Proteins bound to newly made RNA in mouse embryonic stem cells at the start of NANOG depletion: EU-labelled pull-down versus unlabelled control

Mouse embryonic stem cells were fed 5-ethynyluridine (EU) for 2 h, so that newly made RNA carried an alkyne handle. Proteins were UV-crosslinked to RNA, the labelled RNA was tagged with biotin by click chemistry and captured on streptavidin beads, and the bound proteins were identified. Cells processed the same way without EU show what the beads capture nonspecifically. These samples were taken at time zero of the experiment in which NANOG, a core pluripotency transcription factor, is rapidly degraded.

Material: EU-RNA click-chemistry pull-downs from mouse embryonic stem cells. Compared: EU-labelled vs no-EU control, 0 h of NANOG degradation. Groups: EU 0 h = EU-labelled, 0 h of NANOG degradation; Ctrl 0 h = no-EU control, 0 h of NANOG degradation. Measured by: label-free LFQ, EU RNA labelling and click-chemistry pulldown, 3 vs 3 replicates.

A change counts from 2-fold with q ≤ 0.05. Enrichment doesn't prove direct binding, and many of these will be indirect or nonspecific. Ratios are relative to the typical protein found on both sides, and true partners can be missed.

Of 1122 proteins compared, 508 were enriched.

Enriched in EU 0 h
* Rbm3; 100-fold, 3/3 agree
* Raly; 57-fold, 3/3 agree
* Elavl1; 44-fold, 3/3 agree
* Tial1; 40-fold, 3/3 agree
* Gnl3; 29-fold, 3/3 agree
* Ybx1; 24-fold, 3/3 agree
* Hnrnpd; 23-fold, 3/3 agree
* Ddx24; 19-fold, 3/3 agree
* Rpl18a; 19-fold, 3/3 agree
* Myef2; 17-fold, 3/3 agree
* Ssb; 17-fold, 3/3 agree
* Gnl2; 16-fold, 3/3 agree
* Hnrnpc; 14-fold, 3/3 agree
* Rbm34; 13-fold, 3/3 agree
* Ewsr1; 13-fold, 3/3 agree
* Glg1; 12-fold, 3/3 agree
* Hnrnph1; 11-fold, 3/3 agree
* Hnrnpab; 11-fold, 3/3 agree
* Nono; 11-fold, 3/3 agree
* Khsrp; 11-fold, 3/3 agree
* Rpl5; 10-fold, 3/3 agree
* Nifk; 10-fold, 3/3 agree
* Syncrip; 9.8-fold, 3/3 agree
* Pdcd11; 9.4-fold, 3/3 agree
* Rrp1b; 9.1-fold, 3/3 agree
* Ncl; 8.9-fold, 3/3 agree
* Ddx27; 8.5-fold, 3/3 agree
* Nsun2; 8.4-fold, 3/3 agree
* Hnrnpf; 8.3-fold, 3/3 agree
* Fus; 8.1-fold, 3/3 agree
* Utp14a; 8.1-fold, 3/3 agree
* Ptbp1; 8.1-fold, 3/3 agree
* Tardbp; 8-fold, 3/3 agree
* Ftsj3; 7.6-fold, 3/3 agree
* Rps6; 7.6-fold, 3/3 agree
* Rps16; 7.5-fold, 3/3 agree
* Wdr3; 7.2-fold, 3/3 agree
* Nol8; 6.7-fold, 3/3 agree
* Ddx54; 6.6-fold, 3/3 agree
* Srsf9; 6.6-fold, 3/3 agree
* Fubp1; 6.1-fold, 3/3 agree
* Ebna1bp2; 6-fold, 3/3 agree
* U2af1; 5.6-fold, 3/3 agree
* Ddx51; 5.6-fold, 3/3 agree
* Nsa2; 5.6-fold, 3/3 agree
* Zfr; 5.6-fold, 3/3 agree
* Snrnp70; 5.5-fold, 3/3 agree
* Gtpbp4; 5.5-fold, 3/3 agree
* U2surp; 5.5-fold, 3/3 agree
* Rrp12; 5.5-fold, 3/3 agree
* Hnrnpu; 5.5-fold, 3/3 agree
* Noc2l; 5.3-fold, 3/3 agree
* Hnrnpm; 5.3-fold, 3/3 agree
* Hmgb1; 5.3-fold, 3/3 agree
* Rps3; 5.3-fold, 3/3 agree
* Cstf2; 5.2-fold, 3/3 agree
* Rbmxl1; 5.2-fold, 3/3 agree
* Rbm39; 5.2-fold, 3/3 agree
* Rps18; 5.1-fold, 3/3 agree
* Rbm28; 5.1-fold, 3/3 agree
* Dkc1; 5-fold, 3/3 agree
* Sltm; 5-fold, 3/3 agree
* Rpl3; 4.9-fold, 3/3 agree
* H1-4; 4.8-fold, 3/3 agree
* Fbl; 4.6-fold, 3/3 agree
* Lbr; 4.6-fold, 3/3 agree
* Nol6; 4.5-fold, 3/3 agree
* Hmgb2; 4.5-fold, 3/3 agree
* Celf1; 4.4-fold, 3/3 agree
* Hnrnpdl; 4.4-fold, 3/3 agree
* Poldip3; 4.4-fold, 3/3 agree
* Rpf2; 4.3-fold, 3/3 agree
* Srsf3; 4.2-fold, 3/3 agree
* Rpl6; 4-fold, 3/3 agree
* Hnrnpa3; 3.9-fold, 3/3 agree
* Hnrnpl; 3.9-fold, 3/3 agree
* Puf60; 3.9-fold, 3/3 agree
* Chtop; 3.8-fold, 3/3 agree
* Polr2a; 3.8-fold, 3/3 agree
* Ddx39a; 3.8-fold, 3/3 agree
* Nxf1; 3.8-fold, 3/3 agree
* Rplp0; 3.8-fold, 3/3 agree
* Hnrnpul2; 3.7-fold, 3/3 agree
* Cdc5l; 3.7-fold, 3/3 agree
* Mtdh; 3.6-fold, 3/3 agree
* Nucb1; 3.6-fold, 3/3 agree
* Rps2; 3.5-fold, 3/3 agree
* Tpm3; 3.4-fold, 3/3 agree
* Rrbp1; 3.4-fold, 3/3 agree
* Ddx21; 3.4-fold, 3/3 agree
* Nop14; 3.4-fold, 3/3 agree
* Sfpq; 3.3-fold, 3/3 agree
* Ganab; 3.3-fold, 3/3 agree
* Rsl1d1; 3.3-fold, 3/3 agree
* Rpl30; 3.3-fold, 3/3 agree
* Pcbp1; 3.2-fold, 3/3 agree
* Ubtf; 3.2-fold, 3/3 agree
* Lrpprc; 3.2-fold, 3/3 agree
* Rpl26; 3.1-fold, 3/3 agree
* Ddx5; 3.1-fold, 3/3 agree
* Rps4x; 3-fold, 3/3 agree
* Hsp90aa1; 3-fold, 3/3 agree
* H1-3; 3-fold, 3/3 agree
* Vapa; 3-fold, 3/3 agree
* Rbm25; 3-fold, 3/3 agree
* Nol10; 3-fold, 3/3 agree
* Nop58; 3-fold, 3/3 agree
* Nhp2; 2.9-fold, 3/3 agree
* H1-2; 2.9-fold, 3/3 agree
* Pkm; 2.9-fold, 3/3 agree
* Srsf7; 2.9-fold, 3/3 agree
* Ddx56; 2.9-fold, 3/3 agree
* Srfbp1; 2.9-fold, 3/3 agree
* Rbm14; 2.8-fold, 3/3 agree
* Sf3b3; 2.8-fold, 3/3 agree
* Hnrnpk; 2.8-fold, 3/3 agree
* Rpl24; 2.8-fold, 3/3 agree
* Eif3a; 2.8-fold, 3/3 agree
* Eif3d; 2.8-fold, 3/3 agree
* Ilf3; 2.7-fold, 3/3 agree
* Top1; 2.7-fold, 3/3 agree
* Erlin2; 2.7-fold, 3/3 agree
* Cebpz; 2.7-fold, 3/3 agree
* Wdr46; 2.6-fold, 3/3 agree
* Incenp; 2.6-fold, 3/3 agree
* Psip1; 2.5-fold, 3/3 agree
* Rbm10; 2.5-fold, 3/3 agree
* Rpl7a; 2.5-fold, 3/3 agree
* Csde1; 2.5-fold, 3/3 agree
* Tkt; 2.5-fold, 3/3 agree
* Lyar; 2.5-fold, 3/3 agree
* Exosc10; 2.4-fold, 3/3 agree
* Dazap1; 2.4-fold, 3/3 agree
* Smc1a; 2.4-fold, 3/3 agree
* Mcm5; 2.4-fold, 3/3 agree
* Baz1b; 2.4-fold, 3/3 agree
* Rps8; 2.3-fold, 3/3 agree
* Utp18; 2.3-fold, 3/3 agree
* Supt6h; 2.3-fold, 3/3 agree
* Igf2bp1; 2.3-fold, 3/3 agree
* Ik; 2.2-fold, 3/3 agree
* Eftud2; 2.2-fold, 3/3 agree
* Macroh2a1; 2.2-fold, 3/3 agree
* Nop2; 2.1-fold, 3/3 agree
* Nsd1; 2.1-fold, 3/3 agree
* Pabpc1; 2.1-fold, 3/3 agree
* Mybbp1a; 2.1-fold, 3/3 agree
* Ddx42; 2.1-fold, 3/3 agree
* Bop1; 2.1-fold, 3/3 agree
* Sf3a1; 2-fold, 3/3 agree
* Rpl19; 2-fold, 3/3 agree
* Rpl17; 2-fold, 3/3 agree
* Tpx2; 2-fold, 3/3 agree

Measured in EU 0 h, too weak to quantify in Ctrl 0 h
* Plekha7; 3/3 replicates
* Pkp4; 3/3 replicates
* Psmd13; 3/3 replicates
* Zfp2; 3/3 replicates
* Rps26; 3/3 replicates
* U2af2; 3/3 replicates
* Rpl10a; 3/3 replicates
* Rrs1; 3/3 replicates
* Rpl31; 3/3 replicates
* Lin28a; 3/3 replicates
* Rpl27a; 3/3 replicates
* Rpl15; 3/3 replicates
* Rpl35; 3/3 replicates
* Rpl27; 3/3 replicates
* Rbm19; 3/3 replicates
* Rpl23a; 3/3 replicates
* Suclg1; 3/3 replicates
* Pspc1; 3/3 replicates
* Srsf2; 3/3 replicates
* Myg1; 3/3 replicates
* Rpl21; 3/3 replicates
* Rpl38; 3/3 replicates
* Samm50; 3/3 replicates
* Rbm15; 3/3 replicates
* Nop16; 3/3 replicates
* Ybx3; 3/3 replicates
* Rps9; 3/3 replicates
* Pwp2; 3/3 replicates
* Nipbl; 3/3 replicates
* Sumo2; 3/3 replicates
* Krr1; 3/3 replicates
* Slirp; 3/3 replicates
* Cherp; 3/3 replicates
* Gar1; 3/3 replicates
* Eif4h; 3/3 replicates
* Larp7; 3/3 replicates
* Rps23; 3/3 replicates
* Ptbp3; 3/3 replicates
* Tia1; 3/3 replicates
* Emg1; 3/3 replicates
* Rps13; 3/3 replicates
* Supt5h; 3/3 replicates
* Ddx52; 3/3 replicates
* Eif2s1; 3/3 replicates
* Rps19; 3/3 replicates
* Ap2m1; 3/3 replicates
* Brix1; 3/3 replicates
* Hnrnph2; 3/3 replicates
* Slc2a3; 3/3 replicates
* Cirbp; 3/3 replicates
* Nol11; 3/3 replicates
* Ncor1; 3/3 replicates
* Fyttd1; 3/3 replicates
* Raver1; 3/3 replicates
* Cand1; 3/3 replicates
* Imp4; 3/3 replicates
* Fh; 3/3 replicates
* Sf3b4; 3/3 replicates
* Ddx6; 3/3 replicates
* Hnrnpll; 3/3 replicates
* Pum3; 3/3 replicates
* Hnrnpul1; 3/3 replicates
* Hadh; 3/3 replicates
* Slc2a1; 3/3 replicates
* Ngdn; 3/3 replicates
* Ddx10; 3/3 replicates
* Rpl7l1; 3/3 replicates
* Tomm20; 3/3 replicates
* Nop53; 3/3 replicates
* Dcaf13; 3/3 replicates
* Isg20l2; 3/3 replicates
* Tcerg1; 3/3 replicates
* Dynll1/Dynll2; 3/3 replicates
* Rab6a; 3/3 replicates
* Znf326; 3/3 replicates
* Rpl9; 3/3 replicates
* Arid2; 3/3 replicates
* Mphosph10; 3/3 replicates
* Rtn4; 3/3 replicates
* Nup107; 3/3 replicates
* Rps27l; 3/3 replicates
* Nudt21; 3/3 replicates
* Abcf2; 3/3 replicates
* Rps29; 3/3 replicates
* Cyb5b; 3/3 replicates
* Ppp1r10; 3/3 replicates
* Ppig; 3/3 replicates
* Prpf4; 3/3 replicates
* Rpl22l1; 3/3 replicates
* Txndc5; 3/3 replicates
* Eif3b; 3/3 replicates
* Utp15; 3/3 replicates
* Polr2b; 3/3 replicates
* Api5; 3/3 replicates
* Mettl16; 3/3 replicates
* Ndufb8; 3/3 replicates
* Psmd2; 3/3 replicates
* Cmss1; 3/3 replicates
* Tdh; 3/3 replicates
* Rpl39; 3/3 replicates
* Nfs1; 3/3 replicates
* Srsf10; 3/3 replicates
* Mrm3; 3/3 replicates
* Rbm27; 3/3 replicates
* Surf6; 3/3 replicates
* Fcf1; 3/3 replicates
* Rfc4; 3/3 replicates
* Ube2v1; 3/3 replicates
* Znf48; 3/3 replicates
* Bclaf3; 3/3 replicates
* Knop1; 3/3 replicates
* Rpa1; 3/3 replicates
* Pum1; 3/3 replicates
* Gars1; 3/3 replicates
* Mcm7; 3/3 replicates
* Vars1; 3/3 replicates
* Ppib; 3/3 replicates
* Col18a1; 3/3 replicates
* Zc3h14; 3/3 replicates
* Tomm70; 3/3 replicates
* Rps15; 3/3 replicates
* Fastkd2; 3/3 replicates
* Serpinh1; 3/3 replicates
* Wdr75; 3/3 replicates
* Rps19bp1; 3/3 replicates
* Pinx1; 3/3 replicates
* Golm1; 3/3 replicates
* Vat1; 3/3 replicates
* Rpf1; 3/3 replicates
* Mrps35; 3/3 replicates
* Septin7; 3/3 replicates
* Imp3; 3/3 replicates
* Ddx50; 3/3 replicates
* Eras; 3/3 replicates
* Dimt1; 3/3 replicates
* Suz12; 3/3 replicates
* Mrpl13; 3/3 replicates
* Ssrp1; 3/3 replicates
* Zfp57; 3/3 replicates
* Ddx28; 3/3 replicates
* Rae1; 3/3 replicates
* Nol9; 3/3 replicates
* Ppid; 3/3 replicates
* Q3U6N9, UPF0488 protein C8orf33 homolog; 3/3 replicates
* Rexo4; 3/3 replicates
* Ccdc59; 3/3 replicates
* Pitrm1; 3/3 replicates
* Ndufv1; 3/3 replicates
* Fblim1; 3/3 replicates
* Kpna1; 3/3 replicates
* Ppil4; 3/3 replicates
* Zscan21; 3/3 replicates
* Bcap31; 3/3 replicates
* Lig1; 3/3 replicates
* Dus3l; 3/3 replicates
* Dek; 3/3 replicates
* Atp5f1e; 3/3 replicates
* Ero1a; 3/3 replicates
* Llph; 3/3 replicates
* Plrg1; 3/3 replicates
* Chd1; 3/3 replicates
* Nop9; 3/3 replicates
* Clta; 3/3 replicates
* Nepro; 3/3 replicates
* Ppp2ca; 3/3 replicates
* Rbpms2; 3/3 replicates
* Rbm38/Rbm24; 3/3 replicates
* Qki; 3/3 replicates
* Ptcd3; 3/3 replicates
* Sp1; 3/3 replicates
* Rab7a; 3/3 replicates
* Rbm26; 3/3 replicates
* Dcakd; 3/3 replicates
* Rsl24d1; 3/3 replicates
* Rpl36; 3/3 replicates
* Mrpl45; 3/3 replicates
* Utp20; 3/3 replicates
* Coa7; 3/3 replicates
* Rnmt; 3/3 replicates
* Srbd1; 3/3 replicates
* Vdac3; 3/3 replicates
* Mrpl24; 3/3 replicates
* Uqcrh; 3/3 replicates
* Rbm4; 3/3 replicates
* Pgam5; 3/3 replicates
* Taldo1; 3/3 replicates
* Q8R3Y5, Uncharacterized protein C19orf47 homolog; 3/3 replicates
* Rbm45; 3/3 replicates
* Zc3h4; 3/3 replicates
* Rnps1; 3/3 replicates
* Trir; 3/3 replicates
* Tars1; 3/3 replicates
* Trmt2a; 3/3 replicates
* Pura; 3/3 replicates
* Tnks1bp1; 3/3 replicates
* Mrpl3; 3/3 replicates
* Bzw1; 3/3 replicates
* Sf3b5; 3/3 replicates
* Pak1ip1; 3/3 replicates
* Smc2; 3/3 replicates
* Zc3h8; 3/3 replicates
* Rac1/Rac2/Rac3; 3/3 replicates
* Hk2; 3/3 replicates
* Ythdf1; 3/3 replicates
* Gatd3; 3/3 replicates
* Nsun5; 3/3 replicates
* Pfn1; 3/3 replicates
* Nup58; 3/3 replicates
* Sall1; 3/3 replicates
* Sdf4; 3/3 replicates
* Rps10; 3/3 replicates
* Ywhah; 3/3 replicates
* Exosc6; 3/3 replicates
* Dars2; 3/3 replicates
* Hsd17b11; 3/3 replicates
* Snrpc; 3/3 replicates
* Zcrb1; 3/3 replicates
* Scpep1; 3/3 replicates
* Mcam; 3/3 replicates
* Znf281; 3/3 replicates
* Mrpl21; 3/3 replicates
* Wdr33; 3/3 replicates
* Vapb; 3/3 replicates
* Dstn; 3/3 replicates
* Igfbp2; 3/3 replicates
* Ddx47; 3/3 replicates
* Grwd1; 3/3 replicates
* Hsd17b12; 3/3 replicates
* Ddx31; 3/3 replicates
* Trmt1l; 3/3 replicates
* Mme; 3/3 replicates
* Carhsp1; 3/3 replicates
* Atrx; 3/3 replicates
* Iars1; 3/3 replicates
* Ccdc12; 3/3 replicates
* Thoc1; 3/3 replicates
* Pqbp1; 3/3 replicates
* Prmt1; 3/3 replicates
* Ddx46; 3/3 replicates
* Aqr; 3/3 replicates
* Cemip2; 3/3 replicates
* Iqgap1; 3/3 replicates
* Mrps9; 3/3 replicates
* Eif3g; 3/3 replicates
* Polr1c; 3/3 replicates
* Fam98b; 3/3 replicates
* Mfap1b/Mfap1a; 3/3 replicates
* Snip1; 3/3 replicates
* Hmgn1; 3/3 replicates
* Zcchc8; 3/3 replicates
* Ddx1; 3/3 replicates
* Mrps31; 3/3 replicates
* Ap2s1; 3/3 replicates
* Esf1; 3/3 replicates
* Smarce1; 3/3 replicates
* Glrx5; 3/3 replicates
* Mta1; 3/3 replicates
* Prpf38b; 3/3 replicates
* Mapre1; 3/3 replicates
* Hmgn2; 3/3 replicates
* Mrpl44; 3/3 replicates
* Dis3; 3/3 replicates
* Aatf; 3/3 replicates
* Rbm5; 3/3 replicates
* Acad9; 3/3 replicates
* Ilf2; 3/3 replicates
* Cisd3; 3/3 replicates
* Dppa4; 3/3 replicates
* Znf207; 3/3 replicates
* Asah1; 3/3 replicates
* Usp7; 3/3 replicates
* Smndc1; 3/3 replicates
* F11r; 3/3 replicates
* Nup155; 3/3 replicates
* Mdk; 3/3 replicates
* Etf1; 3/3 replicates
* Smc4; 3/3 replicates
* Ap2a1; 3/3 replicates
* Mrto4; 3/3 replicates
* Ddost; 3/3 replicates
* Mrps7; 3/3 replicates
* Cars1; 3/3 replicates
* Ubxn4; 3/3 replicates
* Mrpl27; 3/3 replicates
* Myl12b; 3/3 replicates
* Strbp; 3/3 replicates
* Zscan10; 3/3 replicates
* Prdx4; 3/3 replicates
* Cpsf4; 3/3 replicates
* Exosc9; 3/3 replicates
* Zfp120; 3/3 replicates
* Ndufs6; 3/3 replicates
* Bsg; 3/3 replicates
* Tecr; 3/3 replicates
* Dnaja1; 3/3 replicates
* Pclaf; 3/3 replicates
* Apoe; 3/3 replicates
* Rbpj; 3/3 replicates
* Smarcb1; 3/3 replicates
* B4galt3; 3/3 replicates
* Ccdc137; 3/3 replicates
* Usp39; 3/3 replicates
* Mrps11; 3/3 replicates
* Hdlbp; 3/3 replicates
* Sae1; 3/3 replicates
* Tnpo1; 3/3 replicates
* Slx9; 3/3 replicates
* Rrp8; 3/3 replicates
* Poglut1; 3/3 replicates
* Nom1; 3/3 replicates
* Rab35; 3/3 replicates
* Phf6; 3/3 replicates
* Septin11; 3/3 replicates
* Edf1; 3/3 replicates
* Nkap; 3/3 replicates
* Gna13; 3/3 replicates
* Sec22b; 3/3 replicates
* Cdc37; 3/3 replicates
* Uggt1; 3/3 replicates
* Rpusd4; 3/3 replicates
* Cwc25; 3/3 replicates
* Spen; 3/3 replicates
* Snrpa1; 3/3 replicates
* Arglu1; 3/3 replicates
* Ncbp3; 3/3 replicates
* Ing5; 3/3 replicates
* Wdr1; 3/3 replicates
* Suclg2; 3/3 replicates
* Fermt2; 3/3 replicates
* Fscn1; 3/3 replicates
* Maz; 3/3 replicates
* Mta3; 3/3 replicates
* Copa; 3/3 replicates
* Pds5b; 3/3 replicates
* Gtse1; 3/3 replicates
* Noc4l; 3/3 replicates
* Acads; 3/3 replicates
* Oat; 3/3 replicates
* Stx12; 3/3 replicates
* Snrpa; 3/3 replicates
* Yars1; 3/3 replicates
* Mrpl43; 3/3 replicates
* Sugp1; 3/3 replicates
* Brd2; 3/3 replicates
* Uso1; 3/3 replicates
* Syf2; 3/3 replicates
* Orc2; 3/3 replicates
* Psma4; 3/3 replicates
* Rrp36; 3/3 replicates
* Rcl1; 3/3 replicates
* Dtymk; 3/3 replicates
* Creld2; 3/3 replicates
* Icam1; 3/3 replicates
* Znf296; 3/3 replicates
* Cggbp1; 3/3 replicates

The enriched proteins are mostly RNA-binding proteins, including hnRNPs (D0, C1/C2, H, A/B, F, Q), ELAVL1, TIAR, RBM3 and YBX1, along with nucleolar ribosome-biogenesis factors such as GNL2, GNL3, DDX24, RRP5 homolog and nucleolin. Several ribosomal proteins are also enriched. This is capture-based enrichment over bead background, so fold changes reflect binding to nascent RNA rather than cellular abundance.